Homo sapiens BPTF-associated chromatin complex component 1 (BACC1) [Q8IXM2] (entries 1 to 208 of 626)

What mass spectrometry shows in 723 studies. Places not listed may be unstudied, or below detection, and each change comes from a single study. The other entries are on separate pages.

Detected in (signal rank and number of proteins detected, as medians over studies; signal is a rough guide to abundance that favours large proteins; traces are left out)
- CD4+ CAR-T cells | no. 440 of 5100 (1 study)
- double-positive cells | no. 520 of 5800 (1 study)
- neurons | no. 520 of 5800 (1 study)
- MM.1S cells | no. 660 of 5600 (8 studies, middle half 440 to 1600)
- iPSC-derived dopaminergic neurons | no. 860 of 8800 (1 study)
- CD4+ T cells | no. 800 of 7700 (3 studies, 640 to 1500)
- kidney organoids | no. 580 of 3500 (1 study)
- endometrium | no. 620 of 4000 (1 study)
- iPSC-derived midbrain progenitor cells | no. 840 of 6700 (1 study)
- induced regulatory T cells | no. 620 of 3500 (1 study)
- memory T cells | no. 780 of 5500 (1 study)
- CD4+CCR6+ T cells | no. 760 of 5000 (1 study)
- IGROV1 cells | no. 810 of 5200 (1 study)
- peripheral blood leukocytes | no. 750 of 4100 (1 study)
- CD34+ hematopoietic stem/progenitor cells | no. 990 of 7000 (1 study)
- brainstem organoids | no. 680 of 3000 (1 study)
- CD8+ T cells | no. 660 of 2800 (2 studies, 500 to 810)
- chronic lymphocytic leukemia cells | no. 770 of 3800 (3 studies, 680 to 1400)
- mobilized peripheral blood CD34+ cells | no. 1100 of 8300 (1 study)
- thymus | no. 710 of 3100 (1 study)
- KURAMOCHI cells | no. 920 of 5100 (1 study)
- AMO-1 cells | no. 940 of 5300 (1 study)
- umbilical cord blood | no. 660 of 2200 (1 study)
- T cells | no. 910 of 4100 (4 studies, 520 to 1900)
- naive T cells | no. 1000 of 5400 (1 study)
- stem cell-derived islets | no. 980 of 4700 (1 study)
- gingival crevicular fluid (Homo sapiens with microbial community) | no. 730 of 2500 (1 study)
- lentoid bodies | no. 1400 of 8700 (1 study)
- peripheral blood mononuclear cells | no. 1200 of 6100 (4 studies, 620 to 2600)
- activated CD4+ T cells | no. 900 of 3400 (1 study)
- leukemic stem/progenitor cells | no. 1400 of 7800 (1 study)
- iPSC-derived cardiomyocyte differentiation culture | no. 1000 of 4400 (1 study)
- telencephalic organoids | no. 1200 of 5900 (1 study)
- cultured breast cell line | no. 1300 of 6900 (1 study)
- neural stem cells | no. 1500 of 8400 (2 studies, 1400 to 1500)
- blood serum | no. 580 of 1300 (1 study)
- KARPAS-45 cells | no. 980 of 3400 (1 study)
- monocytes | no. 990 of 3400 (2 studies, 960 to 1000)
- exocrine pancreas | no. 1300 of 5800 (2 studies, 690 to 1900)
- spleen | no. 980 of 3200 (1 study)
- mammary xenograft tumor (Homo sapiens with Mus musculus) | no. 1600 of 8100 (1 study)
- OVSAHO cells | no. 1200 of 5000 (1 study)
- peripheral blood leukemia cells | no. 1300 of 5600 (3 studies, 1300 to 2000)
- cerebral organoids | no. 1300 of 5400 (7 studies, 580 to 2200)
- NCI-H2030 cells | no. 1400 of 6200 (1 study)
- ALL-SIL cells | no. 1000 of 3300 (1 study)
- OPM-2 cells | no. 1700 of 8100 (1 study)
- BT40 cells | no. 1300 of 4600 (1 study)
- skin tumor | no. 1500 of 6500 (1 study)
- pancreatic cancer cell lines | no. 1200 of 3500 (1 study)
- NCI-H660 cells | no. 1900 of 9500 (1 study)
- Huh7 cells | no. 1700 of 7800 (6 studies, 1400 to 3900)
- HSB-2 cells | no. 1100 of 3300 (1 study)
- iPSC-derived cardiomyocytes | no. 1500 of 6000 (5 studies, 1100 to 3000)
- tonsil | no. 1200 of 3600 (2 studies, 1100 to 1300)
- CD3+ T cells | no. 1100 of 3100 (1 study)
- A2780 cells | no. 1600 of 6100 (4 studies, 960 to 3400)
- bone marrow | no. 1300 of 3800 (2 studies, 1100 to 1500)
- cardiac organoids | no. 1500 of 5200 (2 studies, 870 to 2100)
- RPMI-8226 cells | no. 1700 of 6200 (2 studies, 1600 to 1700)
- DKFZ-BT66 cells | no. 1600 of 5700 (1 study)
- KMS-34 cells | no. 1500 of 4700 (1 study)
- OV81.2 cells | no. 1800 of 7200 (1 study)
- conventional CD4+ T cells | no. 1200 of 3000 (1 study)
- regulatory T cells | no. 1200 of 3100 (1 study)
- pluripotent stem cells | no. 1700 of 5600 (1 study)
- LPS141 cells | no. 1800 of 6600 (1 study)
- KM12 cells | no. 1800 of 6700 (1 study)
- SK-N-BE(2) cells | no. 1800 of 6600 (2 studies, 1300 to 2300)
- JJN-3 cells | no. 2100 of 8400 (1 study)
- GSC456 glioblastoma stem cells | no. 1900 of 7000 (1 study)
- hepatocyte-like cells | no. 1300 of 3300 (1 study)
- melanoma tumor | no. 1200 of 2700 (1 study)
- hESC-derived organoids | no. 1900 of 7200 (1 study)
- ES-2 cells | no. 1600 of 4800 (1 study)
- HMEC-1 cells | no. 1300 of 3300 (1 study)
- LP-1 cells | no. 2000 of 8100 (1 study)
- granulosa cells | no. 1700 of 5700 (1 study)
- blood neutrophils | no. 1400 of 4000 (6 studies, 990 to 1600)
- MOLM-13 cells | no. 1700 of 5800 (3 studies, 880 to 2200)
- embryonic stem cells | no. 1900 of 7100 (6 studies, 980 to 3700)
- choroid plexus organoids | no. 1800 of 6300 (1 study)
- SK-OV-3 cells | no. 1300 of 3400 (6 studies, 220 to 1900)
- naive pluripotent stem cells | no. 1500 of 4300 (1 study)
- iPSC-derived midbrain dopaminergic neurons | no. 1900 of 6800 (2 studies, 1600 to 2200)
- CD34+ bone marrow cells | no. 1500 of 4100 (1 study)
- AML cells | no. 1800 of 5800 (4 studies, 680 to 4100)
- Huh7 xenograft tumor (Homo sapiens with Mus musculus) | no. 1500 of 4400 (1 study)
- H9 embryonic stem cells | no. 1600 of 4600 (1 study)
- low-density neutrophils | no. 1300 of 3200 (1 study)
- induced pluripotent stem cells | no. 2000 of 7500 (16 studies, middle half 1600 to 2700)
- SU.86.86 cells | no. 2100 of 7900 (1 study)
- MV4-11 cells | no. 1900 of 6300 (6 studies, 520 to 2800)
- iPSC-derived microglia | no. 2000 of 6700 (2 studies, 1300 to 2600)
- EBC-1 cells | no. 1700 of 5000 (2 studies, 1000 to 2400)
- QBI-293 cells | no. 2000 of 7000 (1 study)
- brain organoids (Homo sapiens with Oropouche virus) | no. 1700 of 5200 (1 study)
- CD8+ CAR-T cells | no. 1900 of 6400 (1 study)
- teratoma | no. 1400 of 3400 (1 study)
- HUVEC-CS cells | no. 1900 of 5900 (1 study)
- cholangiocytes | no. 2100 of 7500 (1 study)
- dermal microvascular endothelial cells | no. 2000 of 6700 (2 studies, 1700 to 2300)
- P12-ICHIKAWA cells | no. 1400 of 3300 (1 study)
- NCI-H23 cells | no. 1800 of 5400 (2 studies, 540 to 3100)
- RERF-LC-KJ cells | no. 1400 of 3300 (1 study)
- SD-1 cells | no. 1900 of 5700 (1 study)
- neural stem cell spheroids | no. 1300 of 2600 (1 study)
- LM2 cells | no. 2100 of 7400 (1 study)
- LOUCY cells | no. 1500 of 3600 (1 study)
- EOL-1 cells | no. 1900 of 5900 (1 study)
- bone marrow leukemic blasts | no. 1200 of 2200 (1 study)
- neutrophils | no. 1400 of 3100 (4 studies, 250 to 1700)
- ovarian tumor | no. 2200 of 7300 (3 studies, 2000 to 2600)
- iPSC-derived myoblasts | no. 1900 of 5700 (1 study)
- HGEK-16 gingival keratinocytes (Homo sapiens with Aggregatibacter aphrophilus with Aggregatibacter actinomycetemcomitans) | no. 1500 of 3300 (1 study)
- HEK293 Flp-In cells | no. 2300 of 8400 (1 study)
- H1975 cells | no. 1400 of 3000 (1 study)
- hepatic progenitor cells | no. 1500 of 3400 (1 study)
- CCRF-CEM cells | no. 1600 of 3600 (1 study)
- HCT-15 cells | no. 2000 of 5900 (2 studies, 1300 to 2700)
- Flp-In 293 cells | no. 2300 of 7700 (1 study)
- prostate cancer organoids | no. 2200 of 7100 (1 study)
- lymph node | no. 1200 of 2000 (1 study)
- microglia | no. 2200 of 7200 (1 study)
- 2-cell embryo | no. 2000 of 6100 (1 study)
- TIG-3 cells | no. 2100 of 6700 (1 study)
- B-ALL cells | no. 1100 of 1800 (1 study)
- endothelial colony forming cells | no. 2400 of 8300 (1 study)
- coronary artery endothelial cells | no. 1800 of 4700 (3 studies, 1100 to 2800)
- skeletal muscle fibers | no. 1500 of 3200 (1 study)
- HGEK-16 gingival keratinocytes (Homo sapiens with Aggregatibacter aphrophilus) | no. 1500 of 3300 (1 study)
- tumor interstitial fluid | no. 1300 of 2200 (1 study)
- pancreatic tumor | no. 2300 of 7600 (1 study)
- iPSC-derived cardiac cells | no. 2200 of 6800 (1 study)
- lymphoblastoid cells | no. 1600 of 3600 (2 studies)
- HGEK-16 gingival keratinocytes (Homo sapiens with Aggregatibacter actinomycetemcomitans) | no. 1500 of 3300 (1 study)
- lymphoma cell lines | no. 2600 of 9100 (1 study)
- acute myeloid leukemia cells | no. 1800 of 4300 (1 study)
- colorectal tumor | no. 2100 of 6100 (3 studies, 1900 to 2100)
- SKOV3-IP1 cells | no. 2200 of 6300 (1 study)
- PEER cells | no. 1600 of 3400 (1 study)
- colon organoids | no. 2400 of 7500 (1 study)
- HPB-ALL cells | no. 1600 of 3200 (1 study)
- peripheral blood AML blasts | no. 2100 of 5500 (1 study)
- ABC-1 cells | no. 1600 of 3300 (1 study)
- HEK293 cells | no. 2200 of 6500 (36 studies, middle half 1700 to 2900)
- pancreatic cancer cells | no. 2200 of 6300 (3 studies, 2200 to 2400)
- MOLT-16 cells | no. 1600 of 3400 (1 study)
- A549-ACE2 cells (Homo sapiens with Severe acute respiratory syndrome-related coronavirus) | no. 2100 of 5700 (1 study)
- T-REx-293 cells | no. 2400 of 7100 (2 studies, 2100 to 2700)
- lung tumor | no. 1700 of 3500 (3 studies, 1300 to 2300)
- monocyte-derived dendritic cells | no. 1300 of 2100 (1 study)
- SH-SY5Y cells | no. 2500 of 7500 (9 studies, middle half 2200 to 3300)
- BT-549 cells | no. 2200 of 5900 (4 studies, 1200 to 3400)
- COR-L24 cells | no. 2600 of 8500 (1 study)
- MFM223 and MDA-MB-231 cells | no. 2400 of 6900 (1 study)
- OCI cells | no. 1500 of 2900 (1 study)
- skin organoid epidermis | no. 2400 of 7100 (1 study)
- T24 cells | no. 2200 of 6100 (2 studies, 1000 to 3500)
- macrophages | no. 1800 of 3900 (1 study)
- OVCAR-3 cells | no. 2700 of 8700 (2 studies, 2100 to 3300)
- MCF-7 cells | no. 2300 of 6100 (22 studies, middle half 1700 to 3100)
- liver metastasis | no. 2400 of 7000 (1 study)
- thyroid gland | no. 1900 of 4100 (2 studies, 1600 to 2100)
- medulloblastoma | no. 2600 of 7700 (2 studies, 2300 to 2800)
- OV231 cells | no. 2500 of 7200 (1 study)
- pancreatic islets | no. 2100 of 5200 (2 studies, 1800 to 2400)
- DLD-1 cells | no. 2100 of 5200 (6 studies, 1400 to 2400)
- BT-474 cells | no. 2300 of 6100 (3 studies, 2300 to 2800)
- 1321N1 cells | no. 3100 of 11000 (1 study)
- head and neck squamous cell carcinoma tumor | no. 2800 of 9200 (1 study)
- cardiac microtissue | no. 1700 of 3300 (1 study)
- OCI-AML2 cells | no. 2200 of 5200 (2 studies, 1900 to 2400)
- iPSC-derived endothelial cells | no. 2500 of 6700 (1 study)
- A549 cells (Homo sapiens with Influenza A virus) | no. 2500 of 7100 (4 studies, 1900 to 4900)
- PeTa cells | no. 1800 of 3700 (1 study)
- Huh-7 Lunet cells | no. 1600 of 2700 (1 study)
- frontal lobe | no. 1600 of 3000 (1 study)
- pluripotent stem cell-derived neurons | no. 1900 of 4100 (1 study)
- skin fibroblasts | no. 2000 of 4500 (4 studies, 1800 to 3000)
- jejunal enteroids | no. 2500 of 6700 (1 study)
- SW480 cells | no. 2600 of 7400 (6 studies, 700 to 3600)
- PANC-1 and stellate cell co-culture | no. 1400 of 2200 (1 study)
- DKFZ-BT40 cells | no. 2300 of 5600 (1 study)
- pancreatic duct-like organoids | no. 2000 of 4200 (1 study)
- Expi293F cells | no. 1800 of 3400 (1 study)
- induced neurons | no. 2700 of 7600 (3 studies, 1200 to 3300)
- iPSC-derived podocytes | no. 1800 of 3400 (1 study)
- transplanted colon organoids | no. 2100 of 4700 (1 study)
- SeAx cells | no. 1800 of 3500 (1 study)
- stratum corneum | no. 1800 of 3500 (1 study)
- neural progenitor cells | no. 2500 of 6500 (2 studies, 680 to 4300)
- skin-derived mast cells | no. 2000 of 4100 (1 study)
- OCI-AML5 cells | no. 2400 of 5900 (1 study)
- urinary bladder | no. 2100 of 4600 (1 study)
- synovial fibroblasts | no. 2000 of 4100 (2 studies, 1300 to 2700)
- A549-ACE2 cells | no. 2300 of 5400 (2 studies, 2000 to 2600)
- iPSC-derived astrocytes | no. 2600 of 6800 (3 studies, 2100 to 3500)
- PEO1 cells | no. 2500 of 6300 (1 study)
- AML blasts | no. 2400 of 5800 (2 studies, 1300 to 3500)
- A549-ACE2 cells (Homo sapiens with Severe acute respiratory syndrome coronavirus 2) | no. 2300 of 5400 (2 studies, 2100 to 2600)
- DU145 cells | no. 2500 of 6200 (2 studies)
- SUP-T1 cells | no. 1600 of 2700 (2 studies, 1200 to 2100)
- NCI-H1975 cells | no. 2800 of 7900 (1 study)
- medulloblastoma tumor | no. 2900 of 8300 (1 study)
- ventricular zone | no. 1600 of 2600 (1 study)
- heart | no. 1700 of 2800 (1 study)
- NIH:OVCAR-3 cells | no. 2200 of 4900 (1 study)